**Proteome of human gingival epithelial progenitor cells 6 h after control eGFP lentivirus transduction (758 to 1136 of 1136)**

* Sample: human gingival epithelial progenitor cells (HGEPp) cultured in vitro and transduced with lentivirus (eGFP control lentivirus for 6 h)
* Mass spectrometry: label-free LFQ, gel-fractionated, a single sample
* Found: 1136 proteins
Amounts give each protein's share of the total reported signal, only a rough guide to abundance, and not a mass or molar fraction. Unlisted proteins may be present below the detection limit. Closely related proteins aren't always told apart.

POFUT1 (GDP-fucose protein O-fucosyltransferase 1): 0.026%; PDLIM4 (PDZ and LIM domain protein 4): 0.026%; YARS2 (Tyrosine--tRNA ligase, mitochondrial): 0.026%; PSMD13 (26S proteasome non-ATPase regulatory subunit 13): 0.026%; G6PD (Glucose-6-phosphate 1-dehydrogenase): 0.026%; NDUFV1 (NADH dehydrogenase [ubiquinone] flavoprotein 1, mitochondrial): 0.026%; STING1 (Stimulator of interferon genes protein): 0.026%; TNPO1 (Transportin-1): 0.026%; NDUFV2 (NADH dehydrogenase [ubiquinone] flavoprotein 2, mitochondrial): 0.026%; EMD (Emerin): 0.026%; NDUFA2 (NADH dehydrogenase [ubiquinone] 1 alpha subcomplex subunit 2): 0.026%; MYH10 (Myosin-10): 0.026%; SF3B1 (Splicing factor 3B subunit 1): 0.025%; NUP93 (Nuclear pore complex protein Nup93): 0.025%; LAMP2 (Lysosome-associated membrane glycoprotein 2): 0.025%; COX6C (Cytochrome c oxidase subunit 6C): 0.025%; ARL6IP5 (PRA1 family protein 3): 0.025%; PALLD (Palladin): 0.025%; TM9SF4 (Transmembrane 9 superfamily member 4): 0.025%; CSNK2A1/CSNK2A3 (Casein kinase II subunit alpha): 0.025%; TOP1 (DNA topoisomerase 1): 0.025%; GGH (Gamma-glutamyl hydrolase): 0.025%; DHRS1 (Dehydrogenase/reductase SDR family member 1): 0.025%; NAP1L1 (Nucleosome assembly protein 1-like 1): 0.025%; PLEC (Plectin): 0.025%; TXN (Thioredoxin): 0.025%.
VCL (Vinculin): 0.025%; CPOX (Oxygen-dependent coproporphyrinogen-III oxidase, mitochondrial): 0.025%; ALDH2 (Aldehyde dehydrogenase, mitochondrial): 0.025%; ECI2 (Enoyl-CoA delta isomerase 2): 0.025%; IVD (Isovaleryl-CoA dehydrogenase, mitochondrial): 0.025%; AGPS (Alkyldihydroxyacetonephosphate synthase, peroxisomal): 0.024%; ALCAM (CD166 antigen): 0.024%; MRPL22 (Large ribosomal subunit protein uL22m): 0.024%; TSFM (Elongation factor Ts, mitochondrial): 0.024%; DHRS7 (Dehydrogenase/reductase SDR family member 7): 0.024%; CD276 (CD276 antigen): 0.024%; KARS1 (Lysine--tRNA ligase): 0.024%; PSMB3 (Proteasome subunit beta type-3): 0.024%; GNS (N-acetylglucosamine-6-sulfatase): 0.024%; DBN1 (Drebrin): 0.024%; LAP3 (Cytosol aminopeptidase): 0.024%; FAM120A (Constitutive coactivator of PPAR-gamma-like protein 1): 0.024%; TNC (Tenascin): 0.024%; UGP2 (UTP--glucose-1-phosphate uridylyltransferase): 0.024%; LAMA3 (Laminin subunit alpha-3): 0.024%; HM13 (Signal peptide peptidase): 0.024%; RBM39 (RNA-binding protein 39): 0.024%; ALDH3A2 (Aldehyde dehydrogenase family 3 member A2): 0.024%; ECI1 (Enoyl-CoA delta isomerase 1, mitochondrial): 0.023%; SELENOS (Selenoprotein S): 0.023%; SRSF2/SRSF8 (Serine/arginine-rich splicing factor 2): 0.023%.
ATP2B1 (Plasma membrane calcium-transporting ATPase 1): 0.023%; ELOB (Elongin-B): 0.023%; DNAJA1 (DnaJ homolog subfamily A member 1): 0.023%; STRAP (Serine-threonine kinase receptor-associated protein): 0.023%; RAB21 (Ras-related protein Rab-21): 0.023%; GOLGB1 (Golgin subfamily B member 1): 0.023%; SNRPB/SNRPN (Small nuclear ribonucleoprotein-associated proteins B and B'): 0.023%; TCERG1 (Transcription elongation regulator 1): 0.023%; PPP1CA (Serine/threonine-protein phosphatase PP1-alpha catalytic subunit): 0.023%; SAMM50 (Sorting and assembly machinery component 50 homolog): 0.023%; PGD (6-phosphogluconate dehydrogenase, decarboxylating): 0.023%; MMAB (Corrinoid adenosyltransferase MMAB): 0.023%; PPIF (Peptidyl-prolyl cis-trans isomerase F, mitochondrial): 0.023%; THRAP3 (Thyroid hormone receptor-associated protein 3): 0.023%; PSMC4 (26S proteasome regulatory subunit 6B): 0.023%; PC (Pyruvate carboxylase, mitochondrial): 0.023%; TCOF1 (Treacle protein): 0.023%; TMX3 (Protein disulfide-isomerase TMX3): 0.023%; NLN (Neurolysin, mitochondrial): 0.023%; COL7A1 (Collagen alpha-1(VII) chain): 0.023%; RAB32 (Ras-related protein Rab-32): 0.023%; ERAP2 (Endoplasmic reticulum aminopeptidase 2): 0.023%; DPYSL2 (Dihydropyrimidinase-related protein 2): 0.022%; PSMD1 (26S proteasome non-ATPase regulatory subunit 1): 0.022%; BPNT2 (Golgi-resident adenosine 3',5'-bisphosphate 3'-phosphatase): 0.022%; SLC16A1 (Monocarboxylate transporter 1): 0.022%.
MRPL14 (Large ribosomal subunit protein uL14m): 0.022%; GPI (Glucose-6-phosphate isomerase): 0.022%; BCS1L (Mitochondrial chaperone BCS1): 0.022%; ATP5MK (ATP synthase F(0) complex subunit k, mitochondrial): 0.022%; NNT (NAD(P) transhydrogenase, mitochondrial): 0.022%; MINPP1 (Multiple inositol polyphosphate phosphatase 1): 0.022%; SNRNP200 (U5 small nuclear ribonucleoprotein 200 kDa helicase): 0.022%; ASPH (Aspartyl/asparaginyl beta-hydroxylase): 0.022%; ALG5 (Dolichyl-phosphate beta-glucosyltransferase): 0.022%; MGAT1 (Alpha-1,3-mannosyl-glycoprotein 2-beta-N-acetylglucosaminyltransferase): 0.022%; EIF4H (Eukaryotic translation initiation factor 4H): 0.022%; EHD2 (EH domain-containing protein 2): 0.022%; MTHFD1L (Monofunctional C1-tetrahydrofolate synthase, mitochondrial): 0.022%; PSAP (Prosaposin): 0.022%; ARPC4 (Actin-related protein 2/3 complex subunit 4): 0.022%; LMNB2 (Lamin-B2): 0.022%; PLS3 (Plastin-3): 0.022%; VPS35 (Vacuolar protein sorting-associated protein 35): 0.022%; ADAR (Double-stranded RNA-specific adenosine deaminase): 0.022%; RFC2 (Replication factor C subunit 2): 0.022%; ZMPSTE24 (CAAX prenyl protease 1 homolog): 0.021%; MRPL49 (Large ribosomal subunit protein mL49): 0.021%; PABPC4 (Polyadenylate-binding protein 4): 0.021%; FAR1 (Fatty acyl-CoA reductase 1): 0.021%; PELP1 (Proline-, glutamic acid- and leucine-rich protein 1): 0.021%; MRPS15 (Small ribosomal subunit protein uS15m): 0.021%.
LBR (Delta(14)-sterol reductase LBR): 0.021%; RAB5B (Ras-related protein Rab-5B): 0.021%; PURA (Transcriptional activator protein Pur-alpha): 0.021%; NUP43 (Nucleoporin Nup43): 0.021%; FXR1 (RNA-binding protein FXR1): 0.021%; ACBD3 (Golgi resident protein GCP60): 0.021%; SNRPF (Small nuclear ribonucleoprotein F): 0.021%; CAT (Catalase): 0.021%; GTF2I (General transcription factor II-I): 0.021%; CDC37 (Hsp90 co-chaperone Cdc37): 0.02%; PNPT1 (Polyribonucleotide nucleotidyltransferase 1, mitochondrial): 0.02%; PLXNB2 (Plexin-B2): 0.02%; SEC23A (Protein transport protein Sec23A): 0.02%; DDX1 (ATP-dependent RNA helicase DDX1): 0.02%; PPP3CA (Protein phosphatase 3 catalytic subunit alpha): 0.02%; SLC7A5 (Large neutral amino acids transporter small subunit 1): 0.02%; MMUT (Methylmalonyl-CoA mutase, mitochondrial): 0.02%; GATD3 (Glutamine amidotransferase-like class 1 domain-containing protein 3, mitochondrial): 0.02%; TMCO1 (Calcium load-activated calcium channel): 0.02%; P3H1 (Prolyl 3-hydroxylase 1): 0.02%; NUCB1 (Nucleobindin-1): 0.02%; ILVBL (2-hydroxyacyl-CoA lyase 2): 0.02%; CLPX (ATP-dependent clpX-like chaperone, mitochondrial): 0.02%; DDB1 (DNA damage-binding protein 1): 0.02%; GET3 (ATPase GET3): 0.02%; RAB34 (Ras-related protein Rab-34): 0.019%.
HNRNPL (Heterogeneous nuclear ribonucleoprotein L): 0.019%; CLPB (Mitochondrial disaggregase): 0.019%; EMG1 (Ribosomal RNA small subunit methyltransferase NEP1): 0.019%; RRP1B (Ribosomal RNA processing protein 1 homolog B): 0.019%; EHD1 (EH domain-containing protein 1): 0.019%; MRPS31 (Small ribosomal subunit protein mS31): 0.019%; DHRS4 (Dehydrogenase/reductase SDR family member 4): 0.019%; RAB13 (Ras-related protein Rab-13): 0.019%; TOR1AIP2 (Torsin-1A-interacting protein 2): 0.019%; PON2 (Serum paraoxonase/arylesterase 2): 0.019%; MRPL4 (Large ribosomal subunit protein uL4m): 0.019%; KRT6C/KRT6A (Keratin, type II cytoskeletal 6C): 0.019%; AK4 (Adenylate kinase 4, mitochondrial): 0.019%; UFL1 (E3 UFM1-protein ligase 1): 0.019%; AFG3L2 (Mitochondrial inner membrane m-AAA protease component AFG3L2): 0.019%; CNP (2',3'-cyclic-nucleotide 3'-phosphodiesterase): 0.019%; NIPSNAP1 (Protein NipSnap homolog 1): 0.019%; PLBD2 (Putative phospholipase B-like 2): 0.019%; SRRT (Serrate RNA effector molecule homolog): 0.019%; NUP133 (Nuclear pore complex protein Nup133): 0.019%; STX12 (Syntaxin-12): 0.019%; RAB3D (Ras-related protein Rab-3D): 0.019%; YME1L1 (ATP-dependent zinc metalloprotease YME1L1): 0.019%; DLAT (Dihydrolipoyllysine-residue acetyltransferase component of pyruvate dehydrogenase complex, mitochondrial): 0.018%; FDXR (NADPH:adrenodoxin oxidoreductase, mitochondrial): 0.018%; LYPLA1 (Acyl-protein thioesterase 1): 0.018%.
SF3B6 (Splicing factor 3B subunit 6): 0.018%; SUPT16H (FACT complex subunit SPT16): 0.018%; TIMM23 (Mitochondrial import inner membrane translocase subunit Tim23): 0.018%; LUZP1 (Leucine zipper protein 1): 0.018%; USP14 (Ubiquitin carboxyl-terminal hydrolase 14): 0.018%; PTRH2 (Peptidyl-tRNA hydrolase 2, mitochondrial): 0.018%; PYGB (Glycogen phosphorylase, brain form): 0.018%; EGFR (Epidermal growth factor receptor): 0.018%; H1-10 (Histone H1.10): 0.018%; NAPA (Alpha-soluble NSF attachment protein): 0.018%; GOSR2 (Golgi SNAP receptor complex member 2): 0.018%; ATP2B4 (Plasma membrane calcium-transporting ATPase 4): 0.018%; CCT5 (T-complex protein 1 subunit epsilon): 0.018%; ESYT2 (Extended synaptotagmin-2): 0.018%; MRPS35 (Small ribosomal subunit protein mS35): 0.018%; TUBA4A (Tubulin alpha-4A chain): 0.018%; SDC4 (Syndecan-4): 0.018%; MRPL23 (Large ribosomal subunit protein uL23m): 0.018%; DYNLRB1/DYNLRB2 (Dynein light chain roadblock-type 1): 0.018%; USP7 (Ubiquitin carboxyl-terminal hydrolase 7): 0.018%; MRPS6 (Small ribosomal subunit protein bS6m): 0.017%; EEF1E1 (Eukaryotic translation elongation factor 1 epsilon-1): 0.017%; PDIA5 (Protein disulfide-isomerase A5): 0.017%; OSBPL8 (Oxysterol-binding protein-related protein 8): 0.017%; GMPS (GMP synthase [glutamine-hydrolyzing]): 0.017%; COPA (Coatomer subunit alpha): 0.017%.
ACTN4 (Alpha-actinin-4): 0.017%; MRPS34 (Small ribosomal subunit protein mS34): 0.017%; WDR18 (WD repeat-containing protein 18): 0.017%; DDX46 (Probable ATP-dependent RNA helicase DDX46): 0.017%; PTGS2 (Prostaglandin G/H synthase 2): 0.017%; MRPS18B (Small ribosomal subunit protein mS40): 0.017%; HP1BP3 (Heterochromatin protein 1-binding protein 3): 0.017%; SPRYD4 (SPRY domain-containing protein 4): 0.017%; GRSF1 (G-rich sequence factor 1): 0.017%; SGPL1 (Sphingosine-1-phosphate lyase 1): 0.017%; MRPL15 (Large ribosomal subunit protein uL15m): 0.017%; ISOC2 (Isochorismatase domain-containing protein 2): 0.017%; FEN1 (Flap endonuclease 1): 0.017%; SEC61G (Protein transport protein Sec61 subunit gamma): 0.017%; TBRG4 (FAST kinase domain-containing protein 4): 0.017%; KRT8 (Keratin, type II cytoskeletal 8): 0.017%; TPBG (Trophoblast glycoprotein): 0.017%; COPS4 (COP9 signalosome complex subunit 4): 0.017%; DARS2 (Aspartate--tRNA ligase, mitochondrial): 0.017%; NDUFA9 (NADH dehydrogenase [ubiquinone] 1 alpha subcomplex subunit 9, mitochondrial): 0.017%; PSME1 (Proteasome activator complex subunit 1): 0.017%; GPX1 (Glutathione peroxidase 1): 0.016%; RAD50 (DNA repair protein RAD50): 0.016%; RAB8B (Ras-related protein Rab-8B): 0.016%; RAB35 (Ras-related protein Rab-35): 0.016%; PRKACA/PRKACB (cAMP-dependent protein kinase catalytic subunit alpha): 0.016%.
MRPS23 (Small ribosomal subunit protein mS23): 0.016%; STT3B (Dolichyl-diphosphooligosaccharide--protein glycosyltransferase subunit STT3B): 0.016%; DGLUCY (D-glutamate cyclase, mitochondrial): 0.016%; MTA2 (Metastasis-associated protein MTA2): 0.016%; ATP6V1B2 (V-type proton ATPase subunit B, brain isoform): 0.016%; EIF3I (Eukaryotic translation initiation factor 3 subunit I): 0.016%; SNX3 (Sorting nexin-3): 0.016%; FAHD1 (Oxaloacetate tautomerase FAHD1, mitochondrial): 0.016%; PSMD6 (26S proteasome non-ATPase regulatory subunit 6): 0.016%; SF3A3 (Splicing factor 3A subunit 3): 0.016%; BCL2L13 (Bcl-2-like protein 13): 0.016%; ITPR3 (Inositol 1,4,5-trisphosphate-gated calcium channel ITPR3): 0.016%; STX4 (Syntaxin-4): 0.016%; FARSB (Phenylalanine--tRNA ligase beta subunit): 0.016%; RBM8A (RNA-binding protein 8A): 0.016%; GFM1 (Elongation factor G, mitochondrial): 0.016%; HTRA2 (Serine protease HTRA2, mitochondrial): 0.016%; DCXR (L-xylulose reductase): 0.016%; EIF3L (Eukaryotic translation initiation factor 3 subunit L): 0.015%; NUTF2 (Nuclear transport factor 2): 0.015%; PICALM (Phosphatidylinositol-binding clathrin assembly protein): 0.015%; DDX42 (ATP-dependent RNA helicase DDX42): 0.015%; AAAS (Aladin): 0.015%; ACAT2 (Acetyl-CoA acetyltransferase, cytosolic): 0.015%; HNRNPR (Heterogeneous nuclear ribonucleoprotein R): 0.015%; HCFC1 (Host cell factor 1): 0.015%.
KDSR (3-ketodihydrosphingosine reductase): 0.015%; ACLY (ATP-citrate synthase): 0.015%; ACAA1 (3-ketoacyl-CoA thiolase, peroxisomal): 0.015%; MRE11 (Double-strand break repair protein MRE11): 0.015%; TXNL1 (Thioredoxin-like protein 1): 0.015%; RIDA (2-iminobutanoate/2-iminopropanoate deaminase): 0.015%; MCM6 (DNA replication licensing factor MCM6): 0.015%; NDUFA12 (NADH dehydrogenase [ubiquinone] 1 alpha subcomplex subunit 12): 0.015%; TPT1 (Translationally-controlled tumor protein): 0.015%; RCN3 (Reticulocalbin-3): 0.015%; UBE2V1 (Ubiquitin-conjugating enzyme E2 variant 1): 0.015%; NENF (Neudesin): 0.015%; SRP68 (Signal recognition particle subunit SRP68): 0.015%; HDHD5 (Haloacid dehalogenase-like hydrolase domain-containing 5): 0.015%; OGDH (2-oxoglutarate dehydrogenase complex component E1): 0.015%; EIF3C/EIF3CL (Eukaryotic translation initiation factor 3 subunit C): 0.015%; EXOSC2 (Exosome complex component RRP4): 0.015%; LARS1 (Leucine--tRNA ligase, cytoplasmic): 0.015%; TEX264 (Testis-expressed protein 264): 0.015%; IGF2BP2 (Insulin-like growth factor 2 mRNA-binding protein 2): 0.015%; DNAJC10 (DnaJ homolog subfamily C member 10): 0.014%; STX7 (Syntaxin-7): 0.014%; RANBP2 (E3 SUMO-protein ligase RanBP2): 0.014%; ABCE1 (ATP-binding cassette sub-family E member 1): 0.014%; CSTF2 (Cleavage stimulation factor subunit 2): 0.014%; STX8 (Syntaxin-8): 0.014%.
APOO (MICOS complex subunit MIC26): 0.014%; MCCC2 (Methylcrotonoyl-CoA carboxylase beta chain, mitochondrial): 0.014%; TEX10 (Testis-expressed protein 10): 0.014%; SYNPO (Synaptopodin): 0.014%; CAPZA2 (F-actin-capping protein subunit alpha-2): 0.014%; MRPL13 (Large ribosomal subunit protein uL13m): 0.014%; IQGAP1 (Ras GTPase-activating-like protein IQGAP1): 0.014%; GSN (Gelsolin): 0.014%; TBL1XR1 (F-box-like/WD repeat-containing protein TBL1XR1): 0.014%; ARPC1B (Actin-related protein 2/3 complex subunit 1B): 0.014%; HNRNPUL2 (Heterogeneous nuclear ribonucleoprotein U-like protein 2): 0.014%; NUP155 (Nuclear pore complex protein Nup155): 0.014%; DDX23 (Probable ATP-dependent RNA helicase DDX23): 0.013%; ETF1 (Eukaryotic peptide chain release factor subunit 1): 0.013%; VARS1 (Valine--tRNA ligase): 0.013%; PAWR (PRKC apoptosis WT1 regulator protein): 0.013%; SMC4 (Structural maintenance of chromosomes protein 4): 0.013%; SLC35B2 (Adenosine 3'-phospho 5'-phosphosulfate transporter 1): 0.013%; SACM1L (Phosphatidylinositol-3-phosphatase SAC1): 0.013%; RDX (Radixin): 0.013%; HIBCH (3-hydroxyisobutyryl-CoA hydrolase, mitochondrial): 0.013%; PVR (Poliovirus receptor): 0.013%; AEBP1 (Adipocyte enhancer-binding protein 1): 0.013%; FMC1/LUC7L2 (Protein FMC1 homolog): 0.013%; NUP153 (Nuclear pore complex protein Nup153): 0.013%; DDRGK1 (DDRGK domain-containing protein 1): 0.013%.
COPB2 (Coatomer subunit beta'): 0.013%; SRC (Proto-oncogene tyrosine-protein kinase Src): 0.013%; NUDC (Nuclear migration protein nudC): 0.013%; MRPS33 (Small ribosomal subunit protein mS33): 0.013%; UGDH (UDP-glucose 6-dehydrogenase): 0.013%; EEA1 (Early endosome antigen 1): 0.013%; OPA1 (Dynamin-like GTPase OPA1, mitochondrial): 0.013%; RAI14 (Ankycorbin): 0.013%; PDCD10 (Programmed cell death protein 10): 0.013%; MRPS28 (Small ribosomal subunit protein bS1m): 0.012%; JUP (Junction plakoglobin): 0.012%; RHOT2 (Mitochondrial Rho GTPase 2): 0.012%; DAB2 (Disabled homolog 2): 0.012%; OCIAD1 (OCIA domain-containing protein 1): 0.012%; CPD (Carboxypeptidase D): 0.012%; ATP13A1 (Endoplasmic reticulum transmembrane helix translocase): 0.012%; ARHGAP1 (Rho GTPase-activating protein 1): 0.012%; PRPF4 (U4/U6 small nuclear ribonucleoprotein Prp4): 0.012%; NUMA1 (Nuclear mitotic apparatus protein 1): 0.012%; CHMP6 (Charged multivesicular body protein 6): 0.012%; ARF6 (ADP-ribosylation factor 6): 0.012%; CRYZ (Quinone oxidoreductase): 0.012%; GNAQ (Guanine nucleotide-binding protein G(q) subunit alpha): 0.012%; SQLE (Squalene monooxygenase): 0.012%; BNIP1 (Vesicle transport protein SEC20): 0.012%; CHID1 (Chitinase domain-containing protein 1): 0.012%.
PIGK (GPI-anchor transamidase): 0.012%; LARS2 (Leucine--tRNA ligase, mitochondrial): 0.011%; HARS1 (Histidine--tRNA ligase, cytoplasmic): 0.011%; PAFAH1B1 (Platelet-activating factor acetylhydrolase IB subunit beta): 0.011%; TIMM44 (Mitochondrial import inner membrane translocase subunit TIM44): 0.011%; EIF4B (Eukaryotic translation initiation factor 4B): 0.011%; CSDE1 (Cold shock domain-containing protein E1): 0.011%; CD47 (Leukocyte surface antigen CD47): 0.011%; CHD4 (Chromodomain-helicase-DNA-binding protein 4): 0.011%; MRPL44 (Large ribosomal subunit protein mL44): 0.011%; GOLIM4 (Golgi integral membrane protein 4): 0.011%; MRPS10 (Small ribosomal subunit protein uS10m): 0.011%; HDGF (Hepatoma-derived growth factor): 0.011%; CSTF3 (Cleavage stimulation factor subunit 3): 0.011%; DDX50 (ATP-dependent RNA helicase DDX50): 0.011%; EIF4G2 (Eukaryotic translation initiation factor 4 gamma 2): 0.011%; SUCLA2 (Succinate--CoA ligase [ADP-forming] subunit beta, mitochondrial): 0.011%; XPO1 (Exportin-1): 0.011%; FNDC3B (Fibronectin type III domain-containing protein 3B): 0.011%; CYC1 (Cytochrome c1, heme protein, mitochondrial): 0.01%; NPC2 (NPC intracellular cholesterol transporter 2): 0.01%; FAT1 (Protocadherin Fat 1): 0.01%; CYP2S1 (Cytochrome P450 2S1): 0.01%; TENM2 (Teneurin-2): 0.01%; PRCP (Lysosomal Pro-X carboxypeptidase): 0.01%; RBM12 (RNA-binding protein 12): 0.01%.
EOGT (EGF domain-specific O-linked N-acetylglucosamine transferase): 0.01%; APOL2 (Apolipoprotein L2): 0.0099%; SLC25A12 (Electrogenic aspartate/glutamate antiporter SLC25A12, mitochondrial): 0.0099%; IMPDH2 (Inosine-5'-monophosphate dehydrogenase 2): 0.0098%; DRG1 (Developmentally-regulated GTP-binding protein 1): 0.0098%; NUP107 (Nuclear pore complex protein Nup107): 0.0096%; PUS1 (Pseudouridylate synthase 1 homolog): 0.0094%; APEX1 (DNA repair nuclease/redox regulator APEX1): 0.0092%; YIF1A (Protein YIF1A): 0.0091%; EFNB1 (Ephrin-B1): 0.009%; AP1B1 (AP-1 complex subunit beta-1): 0.0089%; ITGAV (Integrin alpha-V): 0.0089%; DYNC1H1 (Cytoplasmic dynein 1 heavy chain 1): 0.0089%; PITRM1 (Presequence protease, mitochondrial): 0.0088%; ITGA5 (Integrin alpha-5): 0.0088%; SLC16A3 (Monocarboxylate transporter 4): 0.0083%; COPG1 (Coatomer subunit gamma-1): 0.0081%; OLA1 (Obg-like ATPase 1): 0.0079%; EPHB2 (Ephrin type-B receptor 2): 0.0077%; PRKAR2A (cAMP-dependent protein kinase type II-alpha regulatory subunit): 0.0076%; MRPL46 (Large ribosomal subunit protein mL46): 0.0076%; MARS1 (Methionine--tRNA ligase, cytoplasmic): 0.0072%; TRIP11 (Thyroid receptor-interacting protein 11): 0.0071%; SMC3 (Structural maintenance of chromosomes protein 3): 0.0071%; AHCTF1 (Protein ELYS): 0.007%; CAD (Multifunctional protein CAD): 0.0068%.
MTX1 (Metaxin-1): 0.0067%; PPP1R18 (Phostensin): 0.0065%; ERAL1 (GTPase Era, mitochondrial): 0.0064%; RDH13 (Retinol dehydrogenase 13): 0.0057%; PRPF40A (Pre-mRNA-processing factor 40 homolog A): 0.0056%; STAT1 (Signal transducer and activator of transcription 1-alpha/beta): 0.0056%; MAN2A1 (Alpha-mannosidase 2): 0.0054%; TMEM126A (Transmembrane protein 126A): 0.0049%; MVP (Major vault protein): 0.0049%; MYO1B (Unconventional myosin-Ib): 0.0046%; SERBP1 (SERPINE1 mRNA-binding protein 1): 0.0046%; IARS1 (Isoleucine--tRNA ligase, cytoplasmic): 0.0044%; GOLGA4 (Golgin subfamily A member 4): 0.0034%; SAMHD1 (Deoxynucleoside triphosphate triphosphohydrolase SAMHD1): 0.0034%; MYO1C (Unconventional myosin-Ic): 0.0032%.